## TPP2 (Tripeptidyl peptidase 2) in Chlorocebus sabaeus

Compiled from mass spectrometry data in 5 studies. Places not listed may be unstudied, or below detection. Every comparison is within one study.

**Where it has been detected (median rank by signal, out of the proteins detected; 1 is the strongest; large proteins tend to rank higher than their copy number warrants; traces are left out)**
• Vero E6 cells; #840 of 5100 (2 studies, 830 to 860)
• Vero E6 cells (Chlorocebus sabaeus with Severe acute respiratory syndrome coronavirus 2); #900 of 4300 (4 studies, 730 to 1400)
• COS-7 cells; #1700 of 7900 (1 study)